# HERC2 (E3 ubiquitin-protein ligase HERC2) in Homo sapiens [O95714] (entries 1 to 220 of 441)

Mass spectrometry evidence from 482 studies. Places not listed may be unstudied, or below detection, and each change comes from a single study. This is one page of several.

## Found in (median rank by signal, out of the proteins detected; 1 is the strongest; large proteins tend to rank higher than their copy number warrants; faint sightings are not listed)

- D283 Med cells  rank 220 of 9600 (1 study)
- LM2 cells  rank 340 of 7400 (1 study)
- thyroid  rank 250 of 1900 (1 study)
- NCI-H929 cells  rank 580 of 8500 (1 study)
- OCI-Ly1 cells  rank 600 of 7900 (1 study)
- BT-20 cells  rank 780 of 8100 (1 study)
- OE33 cells  rank 680 of 5500 (1 study)
- JJN-3 cells  rank 850 of 8400 (1 study)
- MDA-MB-231-LM2 cells  rank 730 of 5600 (1 study)
- renal proximal tubular epithelial cells (Homo sapiens with BK polyomavirus)  rank 860 of 7500 (1 study)
- NALM-6 cells  rank 910 of 8100 (1 study)
- renal proximal tubular epithelial cells  rank 880 of 7500 (1 study)
- SK-BR-3 cells  rank 870 of 5600 (1 study)
- lymph node  rank 540 of 2000 (1 study)
- urothelial cells (Homo sapiens with BK polyomavirus)  rank 1100 of 7500 (1 study)
- urothelial cells  rank 1100 of 7500 (1 study)
- OVCAR-8 cells  rank 1000 of 6000 (1 study)
- Caco-2 cells  rank 1000 of 6000 (2 studies, 680 to 1400)
- KBM-7 cells  rank 1200 of 7500 (1 study)
- THP-1 macrophages (Homo sapiens with Vaccinia virus)  rank 1200 of 7200 (1 study)
- iPSC-derived neural cells  rank 1300 of 8300 (1 study)
- fibroblasts (Homo sapiens with Human betaherpesvirus 5)  rank 1200 of 6900 (1 study)
- kidney tubular epithelial cells  rank 1400 of 9200 (1 study)
- Flp-In 293 cells  rank 1300 of 7700 (1 study)
- RC-K8 cells  rank 1300 of 7800 (1 study)
- WM239A cells  rank 1300 of 7200 (1 study)
- trophectoderm-like cells  rank 1500 of 8600 (1 study)
- RCC4 cells  rank 1300 of 6300 (1 study)
- SNU-C5 cells (Homo sapiens with Escherichia coli)  rank 1600 of 9100 (1 study)
- CD8+ CAR-T cells  rank 1300 of 6400 (1 study)
- OCI-AML3 cells  rank 1300 of 6000 (1 study)
- ovarian clear cell carcinoma cells  rank 1300 of 6100 (1 study)
- SET-2 cells  rank 1300 of 5900 (1 study)
- K029A cells  rank 1400 of 6600 (1 study)
- bone marrow mesenchymal stem cells  rank 1500 of 7100 (1 study)
- 1321N1 cells  rank 1800 of 11000 (1 study)
- embryoid bodies  rank 1500 of 7200 (1 study)
- SNU-C5 cells  rank 1600 of 8000 (1 study)
- UT-7 cells  rank 1400 of 5900 (1 study)
- vertebra bone marrow  rank 1400 of 5400 (1 study)
- TT cells  rank 1700 of 8100 (1 study)
- embryonic stem cells  rank 1700 of 8000 (4 studies, 1200 to 3000)
- NCI-H2030 cells  rank 1500 of 6200 (1 study)
- SEM cells  rank 1700 of 8100 (1 study)
- prefrontal cortex  rank 1800 of 8500 (1 study)
- TIG-3 cells  rank 1600 of 6700 (1 study)
- HFFF2 cells (Homo sapiens with Human betaherpesvirus 5)  rank 1600 of 6800 (1 study)
- giant cell tumor of bone cells  rank 1700 of 7000 (1 study)
- lymphoma cell lines  rank 1900 of 9100 (1 study)
- HT-1080 cells  rank 1800 of 8500 (2 studies, 1700 to 1900)
- 143B cells  rank 1300 of 4500 (1 study)
- HEL92.1.7 cells  rank 1500 of 5800 (1 study)
- MM6 cells  rank 1500 of 5900 (1 study)
- cultured breast cell line  rank 1700 of 6900 (1 study)
- osteosarcoma cells  rank 1700 of 7100 (1 study)
- SIG-M5 cells  rank 1600 of 5800 (1 study)
- BT-474 cells  rank 1700 of 6100 (3 studies, 840 to 4000)
- LPS141 cells  rank 1800 of 6600 (1 study)
- MEL202 R625G-DEG cells  rank 2000 of 7900 (1 study)
- SUM159PT cells  rank 1800 of 6400 (3 studies, 850 to 4300)
- pelvis bone marrow  rank 1700 of 5500 (1 study)
- SK-MEL-28 cells  rank 2400 of 11000 (1 study)
- iPSC-derived neuronal cells  rank 2000 of 7600 (1 study)
- A549 cells (Homo sapiens with Simian adenovirus Y25 with Severe acute respiratory syndrome coronavirus 2)  rank 1800 of 6400 (1 study)
- osteoblasts  rank 1900 of 7100 (1 study)
- SU.86.86 cells  rank 2100 of 7900 (1 study)
- cancer cell lines  rank 1900 of 6900 (2 studies, 1900 to 2000)
- HEL cells  rank 1700 of 5500 (1 study)
- LS180 cells  rank 2400 of 11000 (1 study)
- HEK293 cells  rank 2000 of 7100 (29 studies, middle half 1600 to 3500)
- RKO cells  rank 1900 of 6500 (6 studies, 640 to 2300)
- NCI-H1568 cells  rank 2000 of 7200 (1 study)
- COR-L24 cells  rank 2200 of 8500 (1 study)
- skeletal muscle  rank 1700 of 4900 (2 studies, 1500 to 1800)
- OV81.2 cells  rank 2100 of 7200 (1 study)
- Mono-Mac-6 cells  rank 1900 of 6000 (1 study)
- 1BR3-hTERT cells  rank 2100 of 7400 (1 study)
- KG-1 cells  rank 1900 of 6000 (1 study)
- OV231 cells  rank 2100 of 7200 (1 study)
- HaCaT cells (Homo sapiens with Human alphaherpesvirus 1)  rank 2000 of 6600 (1 study)
- JeKo-1 cells  rank 1900 of 5500 (1 study)
- HFFF-TERT fibroblasts (Homo sapiens with Human betaherpesvirus 5)  rank 2100 of 7000 (2 studies, 1300 to 2900)
- 293T cells  rank 2200 of 7600 (1 study)
- NB1 cells  rank 2300 of 8300 (2 studies, 770 to 3900)
- K562 cells  rank 2100 of 6900 (16 studies, middle half 1300 to 3000)
- 293T cells (Homo sapiens with Severe acute respiratory syndrome coronavirus 2)  rank 2200 of 7600 (1 study)
- A549 cells (Homo sapiens with Influenza A virus)  rank 2200 of 7100 (4 studies, 1000 to 5600)
- SaOS-2 cells  rank 2200 of 7000 (1 study)
- PL-21 cells  rank 2000 of 5700 (1 study)
- HaCaT cells  rank 2400 of 8400 (3 studies, 2100 to 4500)
- ML-2 cells  rank 2000 of 5800 (1 study)
- proximal tubular epithelial cells  rank 2100 of 6400 (1 study)
- bladder cancer cell lines  rank 1900 of 4900 (1 study)
- T47D cells  rank 2100 of 6200 (2 studies, 920 to 3300)
- MCF7 cells  rank 2200 of 6500 (14 studies, middle half 1700 to 2800)
- fibroblasts (Homo sapiens with human cytomegalovirus)  rank 2200 of 6600 (1 study)
- Huh7 cells (Homo sapiens with MERS coronavirus)  rank 2200 of 6900 (1 study)
- KYSE-270 cells  rank 2500 of 8300 (1 study)
- pelvis  rank 2000 of 5400 (1 study)
- SK-N-BE(2) cells (Homo sapiens with Human alphaherpesvirus 3)  rank 2000 of 5600 (1 study)
- MRC-5 cells (Homo sapiens with Simian adenovirus Y25 with Severe acute respiratory syndrome coronavirus 2)  rank 2100 of 5900 (1 study)
- NB4 cells  rank 2100 of 6000 (1 study)
- HFFF2 cells  rank 2300 of 6700 (1 study)
- cultured cancer cells  rank 2500 of 8300 (1 study)
- PEO1 cells  rank 2200 of 6300 (1 study)
- U-937 cells  rank 2100 of 5800 (5 studies, 570 to 3800)
- KM12L4a cells  rank 2100 of 5600 (1 study)
- Huh7 cells (Homo sapiens with Severe acute respiratory syndrome coronavirus 2)  rank 2400 of 7600 (1 study)
- T-REx-293 cells  rank 2300 of 7100 (2 studies, 1000 to 3700)
- PLB-985 cells  rank 2200 of 5900 (1 study)
- SCaBER cells  rank 2100 of 5400 (1 study)
- foreskin fibroblasts  rank 2400 of 7200 (1 study)
- EOL-1 cells  rank 2200 of 5900 (1 study)
- subcutaneous adipose tissue  rank 1800 of 3900 (1 study)
- SK-N-BE(2) cells  rank 2200 of 5600 (1 study)
- MO3.13 cells  rank 1500 of 2600 (2 studies, 820 to 2100)
- MRC-5 cells  rank 2200 of 5900 (1 study)
- RS4;11 cells  rank 2200 of 5800 (1 study)
- T24 cells  rank 2600 of 7700 (2 studies, 1100 to 4100)
- GAMG cells  rank 2500 of 7000 (2 studies, 2300 to 2600)
- HCCLM3 cells  rank 2300 of 5800 (1 study)
- SW1990 cells  rank 2500 of 7000 (1 study)
- OCI-AML2 cells  rank 2200 of 5200 (2 studies, 1500 to 2900)
- iPSC-derived astrocytes  rank 2500 of 6800 (2 studies, 1900 to 3100)
- MDA-MB-468 cells  rank 2500 of 6700 (3 studies, 940 to 4000)
- A549-hACE2 cells  rank 2500 of 6700 (1 study)
- MM.1S cells  rank 2500 of 6400 (4 studies, 1800 to 3900)
- hTERT RPE-1 cells  rank 2700 of 7800 (2 studies, 880 to 4600)
- A549-hACE2 cells (Homo sapiens with Severe acute respiratory syndrome coronavirus 2)  rank 2500 of 6700 (1 study)
- Flp-In T-REx 293 cells  rank 2800 of 8300 (1 study)
- cancer-associated fibroblasts  rank 2500 of 6400 (1 study)
- ME-1 cells  rank 2400 of 5800 (1 study)
- induced neurons  rank 2800 of 7600 (3 studies, 1800 to 3400)
- MCF7 and T47D cells  rank 2700 of 7400 (1 study)
- cholangiocytes  rank 2700 of 7500 (1 study)
- U2OS cells  rank 2700 of 7000 (8 studies, middle half 1900 to 3100)
- pancreas  rank 2500 of 6200 (1 study)
- Hs 578T cells  rank 2400 of 5600 (2 studies, 1900 to 2900)
- induced pluripotent stem cells  rank 2800 of 7700 (12 studies, middle half 2200 to 3300)
- RMG-1 cells  rank 1600 of 2500 (1 study)
- A549-ACE2 cells (Homo sapiens with Severe acute respiratory syndrome-related coronavirus)  rank 2400 of 5700 (1 study)
- fibroblasts (Homo sapiens with Murine respirovirus)  rank 2800 of 7300 (1 study)
- vertebra  rank 2500 of 5700 (1 study)
- Huh7 cells  rank 2800 of 7400 (7 studies, 1600 to 4700)
- OVCAR-3 cells  rank 3100 of 8700 (2 studies, 2000 to 4100)
- mesenchymal stem cells  rank 2700 of 6900 (2 studies, 1400 to 4100)
- fibroblasts  rank 2800 of 7300 (3 studies, 1700 to 5200)
- ARPE-19 cells  rank 2700 of 6600 (2 studies, 1600 to 3800)
- mesangial cells  rank 2700 of 6800 (1 study)
- THP-1 cells  rank 2500 of 5900 (5 studies, 1700 to 4000)
- iPSC-derived cardiac cells  rank 2800 of 6800 (1 study)
- SKM-1 cells  rank 2600 of 6000 (1 study)
- MAST109 cells  rank 3100 of 8700 (1 study)
- skull  rank 2400 of 5100 (1 study)
- Hep3B2.1-7 cells  rank 2700 of 6600 (1 study)
- LS1034 cells  rank 3000 of 7900 (1 study)
- induced hepatocytes  rank 2600 of 5900 (1 study)
- A549 cells  rank 2900 of 7200 (19 studies, middle half 2500 to 4200)
- HepG2 cells  rank 3000 of 7800 (9 studies, middle half 1400 to 3400)
- A673 cells  rank 2600 of 5900 (2 studies, 1600 to 3700)
- HCT116 cells  rank 2700 of 6300 (21 studies, middle half 1700 to 3000)
- A549-ACE2 cells  rank 2700 of 6000 (2 studies, 2600 to 2700)
- Mast97 cells  rank 3200 of 8700 (1 study)
- KG-1a cells  rank 2700 of 6000 (1 study)
- SD-1 cells  rank 2600 of 5700 (1 study)
- white matter  rank 2900 of 6900 (1 study)
- DU145 cells  rank 2700 of 6000 (1 study)
- MDA-MB-231 cells  rank 2800 of 6400 (15 studies, middle half 1700 to 3500)
- GP2d cells  rank 2800 of 6200 (1 study)
- U-87 MG cells  rank 3200 of 7900 (2 studies, 2400 to 3900)
- pancreatic tumor  rank 3200 of 8200 (2 studies, 2400 to 4100)
- A549-ACE2 cells (Homo sapiens with Severe acute respiratory syndrome coronavirus 2)  rank 2800 of 6000 (2 studies, 2700 to 2800)
- BT-549 cells  rank 3000 of 7200 (2 studies, 2600 to 3500)
- granulosa cells  rank 2400 of 4600 (1 study)
- SNU-423 cells  rank 2900 of 6600 (1 study)
- Ewing sarcoma xenograft tumors (Homo sapiens with Mus musculus)  rank 2700 of 5600 (1 study)
- Ishikawa cells  rank 3000 of 6800 (1 study)
- A375 cells  rank 2900 of 6100 (9 studies, middle half 2500 to 3700)
- MCF10A cells  rank 3200 of 7400 (3 studies, 940 to 4800)
- KCNR cells  rank 3500 of 8700 (1 study)
- SH-SY5Y cells  rank 3300 of 7500 (11 studies, middle half 2700 to 4200)
- MV4-11 cells  rank 3300 of 7700 (2 studies, 2500 to 4200)
- NCI-H1650 cells  rank 2200 of 3300 (1 study)
- OCI-AML5 cells  rank 2900 of 5900 (1 study)
- HFFF-TERT fibroblasts (Homo sapiens with Vaccinia virus)  rank 3200 of 6900 (2 studies, 3000 to 3300)
- heart left ventricle  rank 2800 of 5500 (3 studies, 640 to 5300)
- Ramos cells  rank 3100 of 6700 (2 studies, 2800 to 3500)
- KMS-34 cells  rank 2600 of 4700 (1 study)
- A-498 cells  rank 3300 of 7400 (1 study)
- HFFF-TERT fibroblasts  rank 3200 of 6900 (2 studies, 3000 to 3400)
- cardiac organoids  rank 3100 of 6600 (1 study)
- H1299 cells  rank 3400 of 7500 (2 studies, 2900 to 3900)
- MIA PaCa-2 cells  rank 3200 of 6500 (4 studies, 1500 to 4900)
- MOLM-13 cells  rank 3400 of 7600 (2 studies, 2800 to 4000)
- Purkinje cells  rank 2300 of 3400 (1 study)
- glioma stem cells  rank 3700 of 8500 (2 studies, 3500 to 3900)
- lung tumor  rank 3300 of 6800 (2 studies, 2200 to 4400)
- HCT-15 cells  rank 2900 of 5400 (1 study)
- SW480 cells  rank 3400 of 7400 (6 studies, 2000 to 5600)
- valve interstitial cells  rank 3500 of 7600 (1 study)
- Kasumi-1 cells  rank 3100 of 5900 (1 study)
- N/TERT-1 keratinocytes  rank 3300 of 6900 (1 study)
- organotypic epidermis  rank 3300 of 6700 (1 study)
- HL-60 cells  rank 3100 of 5700 (3 studies, 1600 to 3200)
- LNCaP cells  rank 3200 of 6100 (4 studies, 2100 to 4800)
- PC-3 cells  rank 3400 of 6900 (7 studies, 2400 to 4500)
- lentoid bodies  rank 3800 of 8700 (1 study)
- GSC456 glioblastoma stem cells  rank 3400 of 7000 (1 study)
- Ewing sarcoma cells  rank 3500 of 7300 (1 study)
- Huh7 cells (Homo sapiens with SARS coronavirus)  rank 3300 of 6500 (1 study)
- DLD-1 cells  rank 3700 of 7800 (4 studies, 1500 to 5000)
- RPMI 8226 cells  rank 2900 of 4900 (1 study)
- SCC13 cells  rank 2800 of 4400 (1 study)
- iPSC-derived microglia  rank 3400 of 6500 (1 study)
- cortical organoids  rank 3300 of 6100 (1 study)
- cerebral organoids  rank 3000 of 5100 (4 studies, 480 to 3700)
- placenta barrier model  rank 3500 of 7000 (1 study)
- iPSC-derived cortical neurons  rank 2900 of 4600 (1 study)
- HLE-B3 cells  rank 2900 of 4600 (1 study)
- 22Rv1 cells  rank 3200 of 5500 (4 studies, 2600 to 4000)